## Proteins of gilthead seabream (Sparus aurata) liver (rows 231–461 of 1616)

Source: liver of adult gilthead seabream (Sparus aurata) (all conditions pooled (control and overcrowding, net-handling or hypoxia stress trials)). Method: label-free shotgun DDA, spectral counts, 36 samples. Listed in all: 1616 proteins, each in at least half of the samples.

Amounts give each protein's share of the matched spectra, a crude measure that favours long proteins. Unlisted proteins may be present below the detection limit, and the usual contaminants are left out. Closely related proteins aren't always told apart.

Rank	Gene name	Accession	Name	Abundance (%)	Found in
231	LOC115592573	A0A671V3F1	Lysosome membrane protein 2-like	0.1	36/36
232	GCN1	A0A671VTA2	GCN1 activator of EIF2AK4	0.1	36/36
233	LOC115575969	A0A671WT51	Cytochrome P450, family 2, subfamily Y, polypeptide 3	0.1	36/36
234	GLDC	A0A671UIU6	Glycine cleavage system P protein	0.1	33/36
235	ACADL	A0A671WYB1	Long-chain specific acyl-CoA dehydrogenase, mitochondrial	0.1	36/36
236	aldh16a1	A0A671X9Q7	Aldehyde dehydrogenase 16 family, member A1	0.1	36/36
237	CRYL1	A0A671UE50	Crystallin, lambda 1	0.1	36/36
238	MAT1A	A0A671YP32	S-adenosylmethionine synthase	0.1	36/36
239	COMTD1	A0A671WL19	Catechol-O-methyltransferase domain containing 1	0.1	36/36
240	AP1B1	A0A671V489	AP complex subunit beta	0.099	36/36
241	si:dkey-251i10.1	A0A671YVT8	ADP/ATP translocase	0.099	36/36
242	LOC115596518	A0A671YGI1	Histone H4	0.099	36/36
243	SFXN2	A0A671X6B9	Sidoreflexin	0.098	36/36
244	LOC115596412	A0A671YM61	Glutathione S-transferase	0.098	36/36
245	SPTBN1	A0A671WI59	Spectrin beta chain	0.098	36/36
246	SARS1	A0A671UBC4	Serine--tRNA ligase, cytoplasmic	0.097	36/36
247	DPP3	A0A671VIP8	Dipeptidyl peptidase 3	0.096	36/36
248	MDH2	A0A671X6Z0	Malate dehydrogenase	0.096	36/36
249	LOC115590600	A0A671U283	Ependymin-2-like	0.096	36/36
250	CANX	A0A671UDM8	Calnexin	0.096	36/36
251	MYH10	A0A671UJA6	Myosin heavy chain 10	0.095	36/36
252	LARS1	A0A671UWT6	Leucine--tRNA ligase, cytoplasmic	0.095	36/36
253	KMO	A0A671TTI4	Kynurenine 3-monooxygenase	0.095	36/36
254	LOC115584966	A0A671YZI7	6-phosphofructo-2-kinase/fructose-2,6-bisphosphatase-like	0.094	36/36
255	FH	A0A671VNF3	Fumarate hydratase, mitochondrial	0.094	36/36
256	EHHADH	A0A671Z256	Peroxisomal bifunctional enzyme	0.094	36/36
257	GAPDH	A0A671X8D7	Glyceraldehyde-3-phosphate dehydrogenase	0.094	36/36
258	NNT	A0A671Y162	NAD(P) transhydrogenase, mitochondrial	0.093	36/36
259	FAHD2A	A0A671U587	Fumarylacetoacetate hydrolase domain containing 2A	0.093	36/36
260	CTH	A0A671Z3D7	Cystathionine gamma-lyase	0.093	36/36
261	HSDL2	A0A671W370	Hydroxysteroid dehydrogenase-like protein 2	0.092	36/36
262	ECH	M9P050	Enoyl-CoA hydratase, mitochondrial	0.092	36/36
263	cnp	A0A671XM69	2',3'-cyclic-nucleotide 3'-phosphodiesterase	0.092	35/36
264	SERBP1	A0A671W122	SERPINE1 mRNA binding protein 1a	0.09	36/36
265	PSME1	A0A671VJV3	Proteasome activator complex subunit 1	0.09	36/36
266	LOC115570425	A0A671XNM8	Elastase-1-like	0.09	36/36
267	IARS1	A0A671U5C9	Isoleucine--tRNA ligase, cytoplasmic	0.09	36/36
268	LOC115584057	A0A671TY78	ATP synthase subunit d, mitochondrial	0.09	36/36
269	actb2	A0A671WC55	Actin gamma 1	0.09	36/36
270	rbp5	A0A671WK85	Cellular retinoic acid-binding protein 1	0.089	36/36
271	AGMAT	A0A671TGI2	Agmatinase (putative)	0.089	36/36
272	napsa	A0A671WI31	Cathepsin D-like	0.088	36/36
273	LOC115571918	A0A671YDE8	Alpha-amylase	0.088	36/36
274	CMBL	A0A671XEN8	Carboxymethylenebutenolidase homolog	0.088	36/36
275	RPS18	A0A671TID1	Small ribosomal subunit protein uS13	0.088	36/36
276	AMT	A0A671YXI7	Aminomethyltransferase	0.088	36/36
277	RPL18	A0A671XAA5	Ribosomal protein L18	0.088	36/36
278	VARS1	A0A671YKS2	Valine--tRNA ligase	0.088	36/36
279	stbd1	A0A671W389	Starch-binding domain-containing protein 1	0.087	36/36
280	YWHAE	A0A671U3Q7	14-3-3 protein epsilon	0.087	36/36
281	ATP5O	A0A0F6MX75	ATP synthase peripheral stalk subunit OSCP, mitochondrial	0.087	36/36
282	ABCB11	A0A671Y7U9	Bile salt export pump	0.087	36/36
283	PLIN2	A0A671YVB0	Perilipin	0.086	33/36
284	tubb2b	A0A671YTM8	Tubulin/FtsZ GTPase domain-containing protein	0.086	36/36
285	NPEPPS	A0A671TTU8	Aminopeptidase	0.086	36/36
286	LOC115596303	A0A671YVR0	Epoxide hydrolase 1	0.086	36/36
287	COPA	A0A671W9R9	Coatomer subunit alpha	0.086	36/36
288	EEF1B2	A0A671YXD7	Elongation factor 1-beta	0.086	36/36
289	PSMD1	A0A671Z475	26S proteasome non-ATPase regulatory subunit 1	0.086	36/36
290	LMAN1	A0A671VGK8	Lectin, mannose-binding, 1	0.085	36/36
291	RIDA	A0A671VBT4	2-iminobutanoate/2-iminopropanoate deaminase	0.085	36/36
292	LOC115596837	A0A671WY39	trypsin	0.084	36/36
293	ALDH6A1	A0A671YPH3	Methylmalonate-semialdehyde/malonate-semialdehyde dehydrogenase [acylating], mitochondrial	0.084	36/36
294	GAPDHS	A0A671WFH9	Glyceraldehyde-3-phosphate dehydrogenase	0.084	36/36
295	LOC115596521	A0A671WRZ4	Histone H2B	0.084	36/36
296	CPA2	A0A671TW43	Carboxypeptidase A4	0.083	35/36
297	LOC115567184	A0A671V5M6	Tyrosine 3-monooxygenase/tryptophan 5-monooxygenase activation protein, beta polypeptide like	0.083	36/36
298	PARK7	A0A671VZE2	protein deglycase	0.082	36/36
299	prdx2	A0A671XQC7	Peroxiredoxin-1	0.082	36/36
300	cast	A0A671UB59	Calpastatin	0.082	36/36
301	RPS7	A0A671X346	40S ribosomal protein S7	0.082	36/36
302	PRDX4	A0A671TQ81	thioredoxin-dependent peroxiredoxin	0.081	36/36
303	LOC115586111	A0A671X9Q6	Metalloendopeptidase	0.081	36/36
304	LOC115577014	A0A671YSL1	Xanthine dehydrogenase/oxidase	0.081	35/36
305	LOC115565783	A0A671X530	Uncharacterized protein	0.081	36/36
306	NARS1	A0A671V220	Asparagine--tRNA ligase, cytoplasmic	0.081	36/36
307	A0A671W6F6	A0A671W6F6	Annexin	0.081	36/36
308	NIT2	A0A671VY50	omega-amidase	0.08	36/36
309	akr1a1a	A0A671VS04	alcohol dehydrogenase (NADP(+))	0.08	36/36
310	KARS1	A0A671XKX2	Lysine--tRNA ligase	0.08	36/36
311	RGN	A0A671YSJ5	Regucalcin	0.08	36/36
312	LOC115595426	A0A671V8K8	NADP-dependent oxidoreductase domain-containing protein	0.08	35/36
313	EIF2S1	A0A671U9T7	Eukaryotic translation initiation factor 2 subunit 1	0.079	36/36
314	LTA4H	A0A671UCF5	Leukotriene A(4) hydrolase	0.079	36/36
315	zgc:162396	A0A671VYS5	Zgc:162396	0.079	36/36
316	YARS1	A0A671U9R7	Tyrosine--tRNA ligase	0.079	36/36
317	A0A671WKM5	A0A671WKM5	Acyl-coenzyme A oxidase	0.079	36/36
318	AGXT2	A0A671W0J8	Alanine--glyoxylate aminotransferase 2, mitochondrial	0.079	36/36
319	TOMM70	A0A671WCC5	Mitochondrial import receptor subunit TOM70	0.079	36/36
320	RPL10A	A0A671YH18	Ribosomal protein	0.079	36/36
321	ATP5PB	A0A671TKW0	ATP synthase subunit b	0.079	36/36
322	LOC115569221	A0A671YHK2	Alcohol dehydrogenase 5-like	0.079	36/36
323	PSMC3	A0A671U207	Proteasome 26S subunit, ATPase 3	0.079	36/36
324	YBX1	A0A671THS3	Y box binding protein 1	0.079	36/36
325	RPL13	A0A671XSV9	60S ribosomal protein L13	0.079	36/36
326	A1CF	A0A671WUU6	APOBEC1 complementation factor	0.079	36/36
327	LOC115592073	A0A671V0K1	Flavin-containing monooxygenase	0.078	36/36
328	ATP2A2	A0A671UJP1	Sarcoplasmic/endoplasmic reticulum calcium ATPase 2	0.078	36/36
329	PSMC6	A0A671TXD8	26S proteasome regulatory subunit 10B	0.078	36/36
330	Q6USB8	Q6USB8	Glutathione S-transferase	0.078	36/36
331	lys	B2RFG5	Lysozyme g	0.078	36/36
332	Q6K0C3	Q6K0C3	alanine transaminase	0.078	36/36
333	hpxb	A0A671UCQ0	Hemopexin	0.078	36/36
334	PHB1	A0A671W5R5	Prohibitin	0.078	36/36
335	CMPK1	A0A671WXY1	UMP-CMP kinase	0.077	36/36
336	TCP1	A0A671UZ95	T-complex protein 1 subunit alpha	0.077	36/36
337	ARHGDIA	A0A671YPH1	Rho GDP-dissociation inhibitor 1	0.077	36/36
338	EIF3C	A0A671YKL5	Eukaryotic translation initiation factor 3 subunit C	0.077	36/36
339	ACADM	A0A671WIF2	Medium-chain specific acyl-CoA dehydrogenase, mitochondrial	0.076	36/36
340	LOC115596520	A0A671WNT1	Histone H2A	0.076	36/36
341	RPL23	A0A671UMH9	Large ribosomal subunit protein uL14	0.076	36/36
342	hpgd	A0A671U0X7	15-hydroxyprostaglandin dehydrogenase	0.076	36/36
343	BHMT6	A0A0A6YZ07	Betaine homocysteine methyltransferase 6	0.075	36/36
344	LOC115581111	A0A671VW08	Thyroxine-binding globulin	0.075	36/36
345	ACY1	A0A671YCV1	N-acyl-aliphatic-L-amino acid amidohydrolase	0.075	36/36
346	apoa2	A0A671WM58	Apolipoprotein A-II	0.075	36/36
347	pmt	A0A671VYI3	phosphoethanolamine N-methyltransferase	0.075	36/36
348	HYOU1	A0A671VD86	Hypoxia up-regulated protein 1	0.075	36/36
349	cirbpa	A0A671WTP3	Cold inducible RNA binding protein a	0.075	36/36
350	hnmt	A0A671XNE4	Histamine N-methyltransferase	0.075	36/36
351	DHRS1	A0A671XF69	Dehydrogenase/reductase (SDR family) member 1	0.075	36/36
352	ARCN1	A0A671UKN7	Coatomer subunit delta	0.074	36/36
353	AKR7L	A0A671VY32	Aldo-keto reductase family 7, member A3 (aflatoxin aldehyde reductase)	0.074	36/36
354	CPA1	A0A671V027	Carboxypeptidase A1	0.074	36/36
355	SLC27A6	A0A671W167	long-chain-fatty-acid--CoA ligase	0.074	36/36
356	PLAA	A0A671YXC1	Phospholipase A2-activating protein	0.073	36/36
357	gstk1	A0A671WAQ9	Glutathione S-transferase kappa	0.073	36/36
358	ALDH1A2	A0A671YRP8	Aldehyde dehydrogenase 1 family, member A2	0.073	36/36
359	CAP1	A0A671U7N5	Adenylyl cyclase-associated protein	0.073	36/36
360	ETFB	A0A671Y1S7	Electron transfer flavoprotein subunit beta	0.073	36/36
361	gstt1b	A0A671UWT7	glutathione transferase	0.072	36/36
362	RPS12	A0A671VSQ1	40S ribosomal protein S12	0.072	36/36
363	AIFM1	A0A671W916	Apoptosis-inducing factor 1, mitochondrial	0.072	36/36
364	pfn2	A0A671Z4F9	Profilin	0.071	36/36
365	RPL10L	A0A671XXB7	Ribosomal protein L10	0.071	36/36
366	hao1	A0A671VAE1	(S)-2-hydroxy-acid oxidase	0.071	35/36
367	ABHD14B	A0A671W9Q2	Putative protein-lysine deacylase ABHD14B	0.071	36/36
368	CCT2	A0A671W8P1	T-complex protein 1 subunit beta	0.071	36/36
369	c5	A0A671TKG8	Complement component 5	0.07	36/36
370	LOC115574269	A0A671VTX0	Galectin	0.07	36/36
371	CELA1	A0A671UDQ0	pancreatic elastase	0.07	36/36
372	EIF2S3B	A0A671XBB7	protein-synthesizing GTPase	0.07	36/36
373	SDR16C5	A0A671UCR4	Short chain dehydrogenase/reductase family 16C, member 5a	0.07	36/36
374	RPL8	A0A671XW20	Large ribosomal subunit protein uL2	0.07	36/36
375	rtn4a	A0A671YGD4	Reticulon	0.07	36/36
376	AK2	A0A671XBJ9	Adenylate kinase 2, mitochondrial	0.07	36/36
377	WDR1	A0A671UFB5	WD repeat domain 1	0.07	36/36
378	LOC115566269	A0A671U7I0	C-type lectin domain family 4 member M-like	0.069	36/36
379	UGP2	A0A671TYX6	UTP--glucose-1-phosphate uridylyltransferase	0.069	36/36
380	PIPOX	A0A671X410	Peroxisomal sarcosine oxidase	0.069	36/36
381	PSMC1	A0A671VLR0	26S proteasome regulatory subunit 4	0.069	36/36
382	SLC25A1	A0A671TWE9	Solute carrier family 25 member 1	0.069	36/36
383	DECR2	A0A671WMU6	Peroxisomal 2,4-dienoyl-CoA reductase [(3E)-enoyl-CoA-producing]	0.068	36/36
384	DHRS9	A0A671UUN0	Dehydrogenase/reductase 9	0.068	36/36
385	vdac3	A0A671YLA6	Non-selective voltage-gated ion channel VDAC3	0.068	36/36
386	PLPBP	A0A671TTM1	Pyridoxal phosphate homeostasis protein	0.068	36/36
387	ACMSD	A0A671VSR5	2-amino-3-carboxymuconate-6-semialdehyde decarboxylase	0.068	36/36
388	ACADVL	A0A671WET0	Very long-chain specific acyl-CoA dehydrogenase, mitochondrial	0.068	36/36
389	AP2A1	A0A671YC99	AP-2 complex subunit alpha	0.068	36/36
390	EIF3B	A0A671UUP7	Eukaryotic translation initiation factor 3 subunit B	0.068	36/36
391	CAPZA2	A0A671V8Q1	F-actin-capping protein subunit alpha	0.067	36/36
392	CFL1	A0A671TTS1	Cofilin 1	0.067	36/36
393	MACROD1	A0A671X5Q7	Mono-ADP ribosylhydrolase 1	0.067	36/36
394	zgc:101540	A0A671VUI8	long-chain-fatty-acid--CoA ligase	0.066	36/36
395	OCIAD2	A0A671YB54	OCIA domain containing 2	0.066	36/36
396	urad	A0A671TX04	2-oxo-4-hydroxy-4-carboxy-5-ureidoimidazoline decarboxylase	0.066	36/36
397	LOC115571266	A0A671XDR7	Annexin	0.066	36/36
398	RPL18A	A0A671WMB1	60S ribosomal protein L18a	0.066	36/36
399	FUBP1	A0A671VBB2	Far upstream element (FUSE) binding protein 1	0.066	36/36
400	GCAT	A0A671YMF8	2-amino-3-ketobutyrate coenzyme A ligase, mitochondrial	0.065	36/36
401	RPS6	A0A671WV63	40S ribosomal protein S6	0.065	36/36
402	FLOT2	A0A671YIX3	Flotillin	0.065	36/36
403	DLD	A0A671UEK6	Dihydrolipoyl dehydrogenase	0.065	36/36
404	LOC115582857	A0A671YR33	Complement C3-like	0.064	36/36
405	PSMA1	A0A671YN64	Proteasome subunit alpha type	0.064	36/36
406	USO1	A0A671WUZ8	General vesicular transport factor p115	0.064	36/36
407	DPYD	A0A671UTQ1	Dihydropyrimidine dehydrogenase	0.064	36/36
408	CBS	A0A671XCX4	Cystathionine beta-synthase	0.064	36/36
409	RPL27A	A0A671YIZ3	Large ribosomal subunit protein uL15	0.064	36/36
410	MYH9	A0A671YDP7	Myosin-9	0.064	36/36
411	txnb	A0A671UH17	Thioredoxin	0.063	36/36
412	RPS15	A0A671UJX3	40S ribosomal protein S15	0.063	36/36
413	zgc:64106	A0A671U413	Zgc:64106	0.063	36/36
414	DECR1	A0A671UXB6	2,4-dienoyl-CoA reductase [(3E)-enoyl-CoA-producing], mitochondrial	0.063	36/36
415	RPS21	A0A671U2A1	40S ribosomal protein S21	0.063	36/36
416	ACTN1	A0A671YEA6	Actinin, alpha 1	0.063	36/36
417	LMNB2	A0A671Y1Y3	Lamin B2	0.062	36/36
418	ACOX1	A0A671YGZ3	Acyl-coenzyme A oxidase	0.062	36/36
419	GYS2	A0A671V625	Glycogen [starch] synthase	0.062	36/36
420	A0A671TM75	A0A671TM75	Core Histone H2A/H2B/H3 domain-containing protein	0.062	36/36
421	DDOST	A0A671URB6	Dolichyl-diphosphooligosaccharide--protein glycosyltransferase 48 kDa subunit	0.062	36/36
422	NPEPL1	A0A671YI76	Aminopeptidase like 1	0.062	36/36
423	NIPSNAP3B	A0A671TW62	Nipsnap homolog 3A (C. elegans)	0.062	36/36
424	LOC115580127	A0A671UHR6	Metalloendopeptidase	0.061	36/36
425	TPT1	A0A671WRH3	Translationally-controlled tumor protein homolog	0.061	36/36
426	PSMD2	A0A671XJV0	26S proteasome non-ATPase regulatory subunit 2	0.06	36/36
427	TES	A0A671V1X9	Testin	0.06	36/36
428	RPL19	A0A671W369	Ribosomal protein L19	0.06	36/36
429	USP5	A0A671YHY2	Ubiquitin carboxyl-terminal hydrolase	0.06	36/36
430	rps19	A0A671WK83	Small ribosomal subunit protein eS19	0.06	36/36
431	PFAS	A0A671VX58	Phosphoribosylformylglycinamidine synthase	0.059	36/36
432	GALC	A0A671XEL4	Galactocerebrosidase	0.059	36/36
433	TPP2	A0A671TKE1	Tripeptidyl-peptidase 2	0.059	36/36
434	pnp4b	A0A671UJG9	Purine nucleoside phosphorylase	0.059	36/36
435	CYP8B1	A0A671Y8T3	Cytochrome P450 family 8 subfamily B member 1, tandem duplicate 3	0.059	36/36
436	CHTRI	Q0GYP6	chymotrypsin	0.059	36/36
437	ATP5F1C	A0A671XV82	ATP synthase subunit gamma	0.059	36/36
438	IMMT	A0A671VUM2	MICOS complex subunit MIC60	0.059	36/36
439	RPL15	A0A671W7R3	Ribosomal protein L15	0.059	36/36
440	GARS1	A0A671WH87	Glycine--tRNA ligase	0.059	35/36
441	ZCCHC13	A0A671VZK3	CCHC-type zinc finger, nucleic acid binding protein a	0.059	36/36
442	COPB1	A0A671UWT9	Coatomer subunit beta	0.059	36/36
443	PSMC2	A0A671YF28	26S proteasome regulatory subunit 7	0.058	36/36
444	PTS	A0A671V752	6-pyruvoyl tetrahydrobiopterin synthase	0.058	36/36
445	LOC115591486	A0A671WL09	Proproteinase E-like	0.058	36/36
446	TXNL1	A0A671V7N9	Thioredoxin-like 1	0.058	36/36
447	RPS17	A0A671TND0	Small ribosomal subunit protein eS17	0.058	36/36
448	PHB2	A0A671UQ77	Prohibitin	0.058	36/36
449	pa2g4b	A0A671VN43	Proliferation-associated 2G4, b	0.058	36/36
450	HNRNPM	A0A671YYM3	Heterogeneous nuclear ribonucleoprotein M	0.057	36/36
451	CHDH	A0A671YNX8	Choline dehydrogenase	0.057	36/36
452	CLEC10A	A0A0E3EKP6	C-type lectin domain family 10 member A	0.057	36/36
453	CAPZB	A0A671TJJ0	F-actin-capping protein subunit beta	0.057	36/36
454	PDIA5	A0A671XHK1	Protein disulfide-isomerase A5	0.057	36/36
455	mao	A0A671TPY8	Amine oxidase	0.057	36/36
456	EIF4H	A0A671TVN6	Eukaryotic translation initiation factor 4H	0.057	36/36
457	LOC115575714	A0A671Z0W0	Sulfotransferase	0.057	35/36
458	larp1b	A0A671XEP1	La ribonucleoprotein 1B	0.057	36/36
459	RPL14	A0A671UJY1	Large ribosomal subunit protein eL14	0.057	36/36
460	TKFC	A0A671VJH6	Triokinase/FMN cyclase	0.056	36/36
461	S4W3N7	S4W3N7	Allantoate amidinohydrolase	0.056	36/36